**PBANKA_0405300 (40S ribosomal protein S23, putative), Plasmodium berghei**

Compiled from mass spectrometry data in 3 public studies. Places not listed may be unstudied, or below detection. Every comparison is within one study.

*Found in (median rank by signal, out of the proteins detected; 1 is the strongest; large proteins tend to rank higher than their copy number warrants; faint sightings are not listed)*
salivary gland (Anopheles gambiae with Plasmodium berghei); rank 840 of 3000 (1 study)
zygotes; rank 600 of 1200 (1 study)

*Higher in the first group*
Plasmodium berghei infection vs uninfected, in salivary glands of adult female Anopheles gambiae mosquitoes: quantified only in P. berghei infected (n=3)

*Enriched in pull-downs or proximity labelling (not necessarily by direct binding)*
mCherry-PP1c pull-down vs wild-type control pull-down, in anti-RFP pull-downs from Plasmodium berghei ANKA schizonts: 3.6× (n=5)